# PBANKA_1038200, nuclear formin-like protein MISFIT, Plasmodium berghei

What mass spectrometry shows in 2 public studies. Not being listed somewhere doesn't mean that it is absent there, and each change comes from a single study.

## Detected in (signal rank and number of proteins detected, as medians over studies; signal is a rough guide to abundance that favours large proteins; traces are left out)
zygotes | rank 310 of 1200 (1 study)

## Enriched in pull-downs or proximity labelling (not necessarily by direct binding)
ARK2-GFP pull-down vs GFP alone, in activated male gametocytes of Plasmodium berghei ANKA, anti-GFP pull-downs: quantified only in ARK2-GFP (n=2)
EB1-GFP pull-down vs GFP alone, in activated male gametocytes of Plasmodium berghei ANKA, anti-GFP pull-downs: quantified only in EB1-GFP (n=2)